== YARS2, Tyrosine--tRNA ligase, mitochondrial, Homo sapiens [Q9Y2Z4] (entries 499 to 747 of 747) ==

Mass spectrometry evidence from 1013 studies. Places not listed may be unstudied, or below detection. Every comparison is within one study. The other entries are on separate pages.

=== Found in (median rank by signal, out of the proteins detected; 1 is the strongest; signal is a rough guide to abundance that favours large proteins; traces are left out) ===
• brown adipocytes	#2100 of 3100 (1 study)
• endometrium	#2300 of 4000 (1 study)
• teratoma	#2200 of 3400 (1 study)
• renal proximal tubular epithelial cells	#3300 of 7500 (1 study)
• AGS cells	#2700 of 5300 (3 studies, 1800 to 2900)
• skull bone marrow	#2500 of 4300 (1 study)
• MDA-MB-415 cells	#2400 of 4000 (1 study)
• liver	#2600 of 4800 (16 studies, middle half 2400 to 3000)
• HFF-1 cells	#2800 of 5400 (3 studies, 2600 to 3500)
• DKFZ-BT40 cells	#2900 of 5600 (1 study)
• KG-1a cells	#2900 of 6000 (1 study)
• ChiPS4 cells	#2400 of 3900 (1 study)
• hippocampal graft (Homo sapiens with Mus musculus)	#3400 of 7600 (1 study)
• HCT-15 cells	#3000 of 5900 (2 studies, 2400 to 3600)
• SK-MEL-2 cells	#3100 of 6600 (1 study)
• naive T cells	#2800 of 5400 (1 study)
• MEL202 R625G-DEG cells	#3400 of 7900 (1 study)
• iPSC-derived microglia	#3100 of 6500 (3 studies, 2000 to 3400)
• cancer-associated fibroblasts	#3200 of 6700 (2 studies, 2400 to 3900)
• IMR-32 cells	#2200 of 3200 (1 study)
• bone marrow plasma cells	#2700 of 4900 (2 studies, 2500 to 3000)
• patient-derived glioblastoma cells	#2500 of 4100 (1 study)
• NCI-H1975 cells	#3500 of 7900 (1 study)
• MelJuSo cells	#2800 of 5000 (2 studies, 1900 to 3700)
• iPSC-derived retinal pigment epithelium	#3400 of 7600 (1 study)
• MM6 cells	#3000 of 5900 (1 study)
• QH cells	#2300 of 3500 (1 study)
• esophagus	#3000 of 5900 (2 studies, 1900 to 4200)
• cerebellum	#2300 of 3300 (1 study)
• cerebral cortex	#3000 of 5500 (4 studies, 2600 to 4100)
• EGI-1 cells	#3000 of 5800 (1 study)
• breast	#3300 of 6600 (2 studies, 2100 to 4400)
• interventricular septum	#3000 of 5400 (1 study)
• foreskin fibroblasts	#3400 of 7200 (1 study)
• KGN cells	#2700 of 4600 (2 studies, 2100 to 3300)
• Mono-Mac-6 cells	#3200 of 6000 (1 study)
• BeWo b30 cells	#2600 of 4000 (1 study)
• blood platelets	#2500 of 3700 (2 studies, 2200 to 2800)
• intracellular in epithelial cells (Pseudomonas aeruginosa with Homo sapiens)	#2700 of 4200 (1 study)
• kidney tubulointerstitium	#3400 of 6800 (1 study)
• gingival fibroblasts (Homo sapiens with Human alphaherpesvirus 1)	#3000 of 5200 (1 study)
• colorectal adenoma	#3000 of 5200 (2 studies, 2900 to 3000)
• PeTa cells	#2500 of 3700 (1 study)
• thyroid gland	#2700 of 4100 (2 studies, 2500 to 2800)
• DKFZ-BT66 cells	#3200 of 5700 (1 study)
• neuroblastoma cells	#2600 of 3800 (1 study)
• U251 cells	#3400 of 6600 (2 studies, 3100 to 3800)
• cortical organoids	#3300 of 6100 (1 study)
• pancreas	#3300 of 6200 (3 studies, 2400 to 3700)
• SK-MEL-239 cells	#2900 of 4700 (1 study)
• skin fibroblasts	#3600 of 7300 (2 studies, 2900 to 4300)
• brainstem	#2700 of 4000 (1 study)
• luminal progenitor cells	#3300 of 5800 (1 study)
• SKM-1 cells	#3300 of 6000 (1 study)
• mature monocyte-derived dendritic cells (Homo sapiens with human herpesvirus 2)	#2600 of 3800 (1 study)
• occipital cortex	#2600 of 3800 (1 study)
• dermal fibroblasts	#3400 of 6400 (3 studies, 3400 to 4400)
• OPM-2 cells	#3900 of 8100 (1 study)
• pancreatic stroma	#3100 of 5300 (1 study)
• pelvis	#3200 of 5400 (1 study)
• melanoma	#3700 of 7400 (2 studies, 3300 to 4100)
• kidney	#2900 of 4500 (3 studies, 1700 to 4000)
• double-positive cells	#3300 of 5800 (1 study)
• colorectal tumor	#3100 of 5100 (4 studies, 2100 to 3800)
• white matter	#3700 of 6900 (1 study)
• kidney tubules	#3100 of 5000 (1 study)
• telencephalic organoids	#3400 of 5900 (1 study)
• MRC-5 cells	#3500 of 5900 (1 study)
• MRC-5 cells (Homo sapiens with Simian adenovirus Y25 with Severe acute respiratory syndrome coronavirus 2)	#3500 of 5900 (1 study)
• Merkel cell carcinoma xenograft tumor (Homo sapiens with Mus musculus)	#4700 of 11000 (1 study)
• brain organoids (Homo sapiens with Oropouche virus)	#3300 of 5200 (1 study)
• skull	#3300 of 5100 (1 study)
• LM2 cells	#3900 of 7400 (1 study)
• bile duct	#3100 of 4600 (1 study)
• urinary bladder	#3100 of 4600 (1 study)
• neurons	#3500 of 5800 (1 study)
• thoracic aorta	#3900 of 6800 (1 study)
• fibroblasts (Homo sapiens with Murine respirovirus)	#4000 of 7300 (1 study)
• bronchoalveolar lavage fluid	#3200 of 4600 (1 study)
• SK-N-SH cells (Homo sapiens with Severe acute respiratory syndrome coronavirus 2)	#3200 of 4600 (1 study)
• ARPE-19 cells	#3900 of 6600 (2 studies, 3400 to 4500)
• differentiated neural progenitor cells	#3800 of 5900 (1 study)
• aortic smooth muscle cells	#3600 of 5300 (1 study)
• adrenal gland	#4200 of 6900 (2 studies, 3300 to 5100)
• iPSC-derived dopaminergic neurons	#4700 of 8800 (1 study)
• iPSC-derived astrocytes (Homo sapiens with JC polyomavirus)	#4400 of 7600 (1 study)
• vertebra	#3800 of 5700 (1 study)
• articular chondrocytes	#4400 of 7200 (1 study)
• iPSC-derived midbrain progenitor cells	#4200 of 6700 (1 study)
• TIG-3 cells	#4300 of 6700 (1 study)
• iPSC-derived neuronal cells	#4600 of 7600 (1 study)
• exocrine pancreas parenchyma	#4100 of 5900 (1 study)
• BJ-5ta cells	#4300 of 6400 (1 study)
• mammary xenograft tumor (Homo sapiens with Mus musculus)	#5000 of 8100 (1 study)
• metastatic pancreatic ductal adenocarcinoma tumor	#4800 of 7000 (1 study)

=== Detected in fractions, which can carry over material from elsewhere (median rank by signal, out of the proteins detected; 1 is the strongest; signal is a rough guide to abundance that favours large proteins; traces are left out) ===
• K562 cells, mitochondria	#180 of 3100 (1 study)
• HCT116 cells, mitochondria	#150 of 1000 (1 study)
• HEK293 cells, mitochondria	#280 of 2900 (7 studies, 110 to 870)
• U2OS cells, mitochondria	#240 of 2100 (1 study)
• HEK293T cells, mitochondria	#310 of 2800 (3 studies, 190 to 590)
• SH-SY5Y cells, mitochondria	#330 of 3000 (1 study)
• U2OS cells, mitochondrial membranes	#400 of 3600 (1 study)
• HAP1 cells, mitochondria	#370 of 2700 (1 study)
• K562 cells, mitochondria soluble fraction	#370 of 2200 (1 study)
• HCT116 cells, nucleus	#530 of 3700 (2 studies, 480 to 570)
• HepG2 cells, mitochondria	#380 of 1700 (1 study)
• MIA PaCa-2 cells, membranes	#480 of 2300 (1 study)
• glioblastoma cells, mitochondria-associated membranes	#1000 of 7500 (1 study)
• HEK293 cells, soluble fraction	#780 of 4300 (1 study)
• T47D cells, mitochondria	#600 of 2100 (1 study)
• pancreatic cancer cell lines, nucleus	#700 of 2800 (1 study)
• NCCIT cells, membranes	#780 of 3400 (1 study)
• P493-6 cells, membranes	#750 of 2700 (1 study)
• iPSC-derived cortical neurons, insoluble fraction	#880 of 3200 (1 study)
• U2OS cells, mitochondria-enriched membranes	#980 of 3900 (1 study)
• H1299 cells, nuclear inclusions	#920 of 3300 (1 study)
• HEK293 cells, nucleoplasm	#930 of 3400 (1 study)
• PC-3 cells, membranes	#1200 of 4600 (1 study)
• LAPC-4 cells, extracellular vesicles	#1400 of 5600 (1 study)
• IMR-90 cells, insoluble fraction	#1600 of 7300 (1 study)
• iPSC-derived cardiac fibroblast matrix, decellularized extracellular matrix	#1500 of 5700 (1 study)
• K562 cells, NP-40-soluble fraction	#1600 of 5400 (1 study)
• fibroblasts, organelles	#1900 of 6700 (1 study)

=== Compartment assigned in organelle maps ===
• mitochondrion	U2OS cells, NCI-H1975 cells, NCI-H2009 cells, Flp-In 293 cells, MRC-5 cells, fibroblasts, HFFF2 cells, HEK293 cells, THP-1 cells, iNeurons, A549 cells

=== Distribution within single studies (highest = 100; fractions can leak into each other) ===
• pleura cancer cell lines 100, biliary tract cancer cell lines 99, pancreas cancer cell lines 82, ovary cancer cell lines 78, down to haematopoietic and lymphoid cancer cell lines 39
• HCC2157 cells 100, SUM185PE cells 73, MDA-MB-453 cells 69, MDA-MB-231 cells 68, down to BT-549 cells 46
• induced pluripotent stem cells 100, embryoid bodies 74, foreskin fibroblasts 52
• RKO cells 100, induced pluripotent stem cells 61, HT-29 cells 57
• HL-60 cells 100, ML-2 cells 73, PL-21 cells 73, SIG-M5 cells 64, down to SKM-1 cells 24
• SK-MEL-3 cells 100, G-361 cells 81, A375 cells 80, SH-4 cells 73, down to RPMI-7951 cells 40
• SU.86.86 cells 100, KYSE-270 cells 62, TT cells 28, COR-L24 cells 23
• 2102Ep cells 100, embryonic stem cells 13, foreskin fibroblasts 4
• Caco-2 cells membranes 100, SK-BR-3 cells membranes 62, PNT2 cells membranes 20
• HCT116 cells 100, U2OS cells 96, HEK293T cells 95, RPE1 cells 55
• SNU-182 cells 100, PLC/PRF/5 cells 88, HepG2 cells 86, HuH-6 cells 81, down to SNU-387 cells 24
• MIA PaCa-2 cells 100, HPAC cells 37, Panc 10.05 cells 36, PANC-1 cells 35, down to AsPC-1 cells 19
• SNU-182 cells 100, PLC/PRF/5 cells 88, HepG2 cells 86, Huh-6 cells 81, down to SNU-387 cells 23
• SK-OV-3 cells 100, NIH:OVCAR-3 cells 81, JHOC-5 cells 66, KURAMOCHI cells 65, down to ES-2 cells 38
• MCF10A cells 100, MDA-MB-231 cells 4, BT-549 cells 2
• fractions of HEK293T cells: whole 100, SEC61b-positive ER membrane vesicles 54, microsomes 39
• fractions of MDA-MB-231 cells: motile vesicles 100, blebbisomes 54, large extracellular vesicles 21, small extracellular vesicles 7

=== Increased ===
• CR-1-31-B (10 nM, 36 h) vs DMSO — human A375 melanoma cells — 1.6-fold (n=4)
• adipogenic differentiation (14 days) vs undifferentiated — human bone marrow-derived mesenchymal stromal cells expanded in culture — 2.3-fold (n=5)
• primary colorectal cancer tumour vs normal colon tissue — formalin-fixed paraffin-embedded tissue from colorectal cancer patients — 1.9-fold (n=16)
• rosiglitazone vs solvent control — adipocytes differentiated in culture from stromal vascular fraction cells of human subcutaneous adipose tissue — 3.8-fold (n=7)
• hypoxia (1% O2, 1 week) vs normoxia (21% O2) — human HEK293 wild-type cells — 1.7-fold (n=3)
• MG132 vs DMSO in cysteine-free medium — human HEK293T cells — 2.2-fold (n=4)
• HCMV infection (72 h) vs mock, in wild-type cells — human HFF-1 foreskin fibroblasts — 2.1-fold (n=4)
• HCMV infection (48 h) vs mock, in ZAP knockout cells — human HFF-1 foreskin fibroblasts — 1.7-fold (n=4)
• HCMV infection (72 h) vs mock, in ZAP knockout cells — human HFF-1 foreskin fibroblasts — 1.8-fold (n=4)
• venetoclax-azacitidine resistant subline vs parental — human HL-60 acute myeloid leukemia cells — 1.5-fold (n=4)
• narciclasine (24 h) vs DMSO — human HMC3 microglial cells — 1.5-fold (n=3)
• Torin2 (24 h) vs DMSO — human HMC3 microglial cells — 1.7-fold (n=3)
• iPSC 201B7 vs parental dermal fibroblasts — human induced pluripotent stem cells 201B7 vs human dermal fibroblasts HDF1388 in culture — 2.8-fold (n=3)
• day 7 of differentiation vs day 0 iPSCs — human Ff-I01 iPSCs differentiated into hepatocyte-like cells in 2D culture — 1.5-fold (n=3)
• day 13 of differentiation vs day 0 iPSCs — human Ff-I01 iPSCs differentiated into hepatocyte-like cells in 2D culture — 1.3-fold (n=3)
• day 17 of differentiation vs day 0 iPSCs — human Ff-I01 iPSCs differentiated into hepatocyte-like cells in 2D culture — 2-fold (n=2)
• imatinib-resistant ImR vs parental K562, both drug-free — human K562 chronic myeloid leukemia cells and their imatinib-resistant derivative ImR — 1.5-fold (n=4)
• RUNX1 depletion vs control — RNA-crosslinked protein interphase (OOPS) from human KU812 cells — 1.5-fold (n=3)
• hepatocellular carcinoma tumor vs adjacent non-tumorous liver — immune cell-depleted cell pellets (tumor, hepatocyte and stromal cells) from liver tissue of patients with hepatocellular carcinoma — 1.7-fold (n=29)
• severe alcohol-related hepatitis vs healthy liver — RIPA-insoluble protein fraction of human liver tissue — 2.2-fold (n=11)
• 3T3-L1A-derived extracellular vesicles (2 µg/ml, 48 h) vs untreated — human MCF-7 breast cancer cells — 2.4-fold (n=9)
• enlarged cells vs contact-inhibited cells, both in palbociclib for 6 days — human RPE1 cells arrested in G1 with palbociclib — 1.5-fold (n=3)
• rosiglitazone vs DMSO (8 days) — in vitro differentiated human SGBS adipocytes — 1.6-fold (n=3)
• retinoic acid in 10% FBS for 6 days vs undifferentiated — human SH-SY5Y neuroblastoma cells — 1.5-fold (n=3)
• differentiation for 10 days vs undifferentiated, wild type — human SH-SY5Y neuroblastoma cells — 1.8-fold (n=3)
• long-term endurance training vs untrained, in men — vastus lateralis skeletal muscle of adult men — 1.4-fold (n=9)
• oxaliplatin vs untreated, both with scramble siRNA — human SW620 colorectal cancer cells — 2.7-fold (n=3)
• oxaliplatin vs untreated, both with OGT knockdown — human SW620 colorectal cancer cells — 1.8-fold (n=3)
• chronic vs acute stimulation at day 8 — in vitro stimulated primary human T cells — 1.9-fold (n=3)
• temozolomide for 6 days vs untreated — human U251 glioblastoma cells under continuous temozolomide treatment — 1.8-fold (n=5)
• temozolomide for 10 days vs untreated — human U251 glioblastoma cells under continuous temozolomide treatment — 1.5-fold (n=5)
• 100 mM ethanol for 48 h vs untreated — human VL-17A cells (HepG2 derivative overexpressing alcohol dehydrogenase and CYP2E1) — 1.5-fold (n=5)

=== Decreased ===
• PeS-9 (4 µM, 48 h) vs DMSO vehicle — human 22Rv1 prostate cancer cells — 1.9-fold (n=3)
• dBET6-resistant vs parental — human A1847 ovarian cancer cells — 1.9-fold (n=4)
• 24 h after induction vs uninduced, both DMSO vehicle — chromatin fraction of human BLaER1 cells — 1.5-fold (n=3)
• c9+FTLD-TDP vs healthy control — brain tissue from human donors — 1.7-fold (n=10)
• BT-549 triple-negative breast cancer cells vs non-tumorigenic MCF-10A cells — human BT-549 breast cancer cells vs human MCF-10A breast epithelial cells — 43-fold (n=9)
• hESC-macrophage engraftment vs no macrophages, day 3 — engineered cardiac microtissues from human embryonic stem cell-derived cardiomyocytes and fibroblasts — 2.1-fold (n=7)
• day 25 vs day 0 of differentiation — human cerebral organoids derived from stem cells — 1.6-fold (n=4)
• day 43 vs day 0 of differentiation — human cerebral organoids derived from stem cells — 1.8-fold (n=4)
• day 70 vs day 0 of differentiation — human cerebral organoids derived from stem cells — 2-fold (n=4)
• day 120 vs day 0 of differentiation — human cerebral organoids derived from stem cells — 2-fold (n=4)
• cortical organoids (IDMA medium) vs undifferentiated iPSCs — 10-week cortical organoids differentiated from human induced pluripotent stem cells vs human induced pluripotent stem cells (UCLiOO017-A-1 line) — 2.1-fold (n=3)
• cortical organoids (BrainPhys medium) vs undifferentiated iPSCs — 10-week cortical organoids differentiated from human induced pluripotent stem cells vs human induced pluripotent stem cells (UCLiOO017-A-1 line) — 1.6-fold (n=3)
• embryoid bodies vs iPSCs — embryoid bodies differentiated from human hi12 iPSCs vs human hi12 induced pluripotent stem cells — 1.4-fold (n=3)
• 5 µM FRB44 vs untreated — patient-derived GNS166 glioma stem cells cultured as adherent neural stem cell cultures — 1.7-fold (n=4)
• 5 µM FRB56 vs untreated — patient-derived GNS166 glioma stem cells cultured as adherent neural stem cell cultures — 1.5-fold (n=4)
• GTPBP8 knockout vs wild type — mitochondria isolated from human HEK293 cells — 2-fold (n=3)
• ATP5F1B knockout vs wild type — human HEK293 cells — 1.8-fold (n=3)
• sodium butyrate plus IL-5 (5 days) vs undifferentiated — human HL-60 clone 15 cells — 1.6-fold (n=4)
• 25 µM mitragynine (24 h) vs DMSO vehicle — human HT-29 colorectal adenocarcinoma cells — 2-fold (n=5)
• 50 µM mitragynine (24 h) vs DMSO vehicle — human HT-29 colorectal adenocarcinoma cells — 2.1-fold (n=5)
• day 7 vs day 0 of differentiation — human imBMEP-A immortalized bone marrow erythroid progenitor cells — 3.4-fold (n=8)
• hydrogen peroxide (2 h, lysed 24 h later) vs untreated — proliferative early-passage human IMR90 lung fibroblasts — 2-fold (n=3)
• day 4 vs day 0 of neuronal differentiation — H9 human embryonic stem cells differentiating into induced neurons by NGN2 induction — 1.4-fold (n=2)
• day 6 vs day 0 of neuronal differentiation — H9 human embryonic stem cells differentiating into induced neurons by NGN2 induction — 1.5-fold (n=2)
• day 8 vs day 0 of neuronal differentiation — H9 human embryonic stem cells differentiating into induced neurons by NGN2 induction — 1.6-fold (n=2)
• day 10 vs day 0 of neuronal differentiation — H9 human embryonic stem cells differentiating into induced neurons by NGN2 induction — 1.7-fold (n=2)
• day 12 vs day 0 of neuronal differentiation — H9 human embryonic stem cells differentiating into induced neurons by NGN2 induction — 2.1-fold (n=2)
• 9 days of differentiation vs undifferentiated iPSCs — human iPSC-derived NGN2-induced glial-free excitatory neurons (igNeurons) differentiated from iPSCs — 2.4-fold (n=3)
• day 40 neurons vs undifferentiated iPSCs — human iPSC-derived NGN2-induced glial-free excitatory neurons (igNeurons) differentiated from iPSCs — 1.8-fold (n=3)
• Crohn's disease vs healthy control — intestinal biopsies (ileum or colon) from newly diagnosed, treatment-naive patients and healthy controls — 1.6-fold (n=67)
• MYLIP knockdown vs non-targeting control — lysosomes isolated by Lyso-IP from human K562 CRISPRi cells (total lysosomal extract) — 1.3-fold (n=3)
• day 15 of differentiation vs day 0, wild type — human LUHMES cells differentiated towards neurons in culture — 2.3-fold (n=3)
• CL1-5 cell line vs CL1-0 cell line — membrane proteins from human lung adenocarcinoma cell lines — 2-fold (n=3)
• long-term estrogen-deprived (LTED) vs parental, both serum-starved and unstimulated — human MCF7 breast cancer cells — 2.3-fold (n=3)
• long-term estrogen-deprived (LTED) cells in their own estrogen-free medium vs parental cells in normal medium — human MCF7 breast cancer cells — 2.3-fold (n=3)
• tamoxifen-resistant (TAMR) cells with 4-hydroxytamoxifen vs parental cells in normal medium — human MCF7 breast cancer cells — 1.8-fold (n=3)
• long-term estrogen deprivation vs parental regular medium — human MCF7 breast cancer cells — 2.4-fold (n=3)
• TR-57 (150 nM, 48 h) vs DMSO vehicle — human MDA-MB-231 triple-negative breast cancer cells — 2.4-fold (n=11)
• MDA-MB-231 triple-negative breast cancer cells vs non-tumorigenic MCF-10A cells — human MDA-MB-231 breast cancer cells vs human MCF-10A breast epithelial cells — 18-fold (n=9)
• TA shRNA knockdown vs wild type (10 days) — human MKL-1 Merkel cell carcinoma cells — 2.4-fold (n=3)
• PC3 prostate cancer cells vs benign RWPE-1 cells, both in MEM — human PC3 prostate cancer cells vs human RWPE-1 benign prostate epithelial cells — 2.5-fold (n=3)
• STAU1 knockdown vs control — human RD embryonal rhabdomyosarcoma cells — 1.5-fold (n=3)

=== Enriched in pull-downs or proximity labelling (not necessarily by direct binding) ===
• TurboID-KCNK3 pull-down vs YFP or empty-vector control — streptavidin pull-downs of biotinylated proteins from human cells expressing TurboID constructs — 2-fold (n=4)
• TOM20-miniTurbo BioID vs CPT1A-miniTurbo BioID control — streptavidin pull-downs of biotinylated proteins from human HCT116 cells expressing endogenous miniTurbo fusions — 2.5-fold (n=2)
• UV crosslinked vs non-crosslinked — poly(A) RNA-bound proteins from mitochondria isolated from 4-thiouridine-labelled human HEK293e cells — quantified only in crosslinked (n=3)
• GTPBP8-BirA* vs mitochondrial targeting sequence-BirA* control — streptavidin pull-downs of biotinylated proteins from mitochondria of human HEK293 Flp-In T-REx cells expressing BirA* fusions — 5.6-fold (n=3)
• GTPBP8 S124A-BirA* vs mitochondrial targeting sequence-BirA* control — streptavidin pull-downs of biotinylated proteins from mitochondria of human HEK293 Flp-In T-REx cells expressing BirA* fusions — 5-fold (n=3)
• MTS-APEX2 labelling pull-down vs negative control — streptavidin pull-downs of biotin-labelled proteins from human HEK293 cells expressing mitochondrial matrix-targeted APEX2 — 20-fold (n=3)
• NDUFAB1-FLAG pull-down vs wild-type control pull-down — anti-FLAG pull-downs from human HEK293T cells — 2.5-fold (n=3)
• P525L eGFP-FUS co-IP vs FLAG-eGFP control co-IP — anti-GFP co-IPs from human HEK293T cells expressing eGFP-tagged proteins — quantified only in P525L FUS (n=3)
• FOXA1-BioID vs GFP-BioID — streptavidin pull-downs of BioID fusions from human LNCaP cells — 3.4-fold (n=3)
• NDP52 IP vs control IP, both irradiated — human Group 3 medulloblastoma cells — 2.5-fold (n=3)
• StcE E447D pull-down vs unenriched lysate — StcE E447D mucin pull-downs from human OVCAR-3 ovarian cancer cell lysate vs human OVCAR-3 ovarian cancer cell lysate — 11-fold (n=3)
• BirA*-KRasG12V pull-down vs BirA* alone, cells on plastic dishes — streptavidin pull-downs from a human pancreatic cell line (KP4, Suit-2 or h6c7) expressing BirA* constructs — 2.6-fold (n=3)
• NS4B BioID vs negative control — BioID proximity-labelled proteins from human T-REx HEK293 cells — 3.9-fold (n=4)

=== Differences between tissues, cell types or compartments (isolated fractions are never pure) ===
• embryonal carcinoma cells vs foreskin fibroblasts — Homo sapiens — 27-fold higher (n=3)
• membrane/organelle fraction vs cytosol, resting cells — Homo sapiens CD4+ T cells — 6.7-fold higher (n=3)
• nucleus vs cytoplasm in mock-infected cells — Homo sapiens cultured cells — 3.4-fold lower (n=4)
• cultured fibroblasts vs cultured keratinocytes — Homo sapiens — 2.9-fold lower (n=5)
• embryonic stem cells vs foreskin fibroblasts — Homo sapiens — 3.4-fold higher (n=3)
• fibroblasts vs embryonic stem cells — Homo sapiens — 2.3-fold lower (n=3)
• fibroblasts vs iPSCs — Homo sapiens — 1.9-fold lower (n=3)
• foreskin fibroblasts vs H9 embryonic stem cells — Homo sapiens — 1.6-fold lower (n=3)
• foreskin fibroblasts vs HS980 embryonic stem cells — Homo sapiens — 1.5-fold lower (n=3)
• HBMEC/ciB vs hCMEC/D3 plasma membrane — Homo sapiens plasma membrane — 1.5-fold lower (n=3)
• nuclear fraction vs cytoplasmic fraction — Homo sapiens HEK293F cells — 3.5-fold lower (n=4)
• microsomes vs cell lysate — human HEK293T cells expressing cleavable epitope-tagged REEP5 — 2.3-fold lower (n=3)
• microsomes vs cell lysate — human HEK293T cells expressing cleavable epitope-tagged SEC61b — 2.4-fold lower (n=3)
• HepG2 cells vs PH5CH hepatocytes — Homo sapiens — 1.6-fold higher (n=3)
• hiPS cells vs HEK293 cells, both carrying inducible KRAB-dCas9 — Homo sapiens — 1.6-fold lower (n=3)
• neurites vs somata, wild-type ZNF804A — Homo sapiens iPSC-derived cortical neurons — 2.6-fold lower (n=5)
• liver sinusoidal endothelial cells vs hepatocytes — Homo sapiens — 2-fold lower (n=3)
• MCF-7 vs HEK293 cells — Homo sapiens — 1.9-fold lower (n=3)
• MoVes vs small EVs — extracellular vesicles from human MDA-MB-231 breast cancer cells — 15-fold higher (n=3)
• RKO cells vs iPSCs — Homo sapiens — 1.6-fold higher (n=3)

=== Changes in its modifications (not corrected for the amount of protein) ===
• K49 acetylation (Q9Y2Z4): HDAC3 knockout with catalytically inactive HDAC3 vs wild type — human HAP1 cells — 1.4-fold higher (n=3)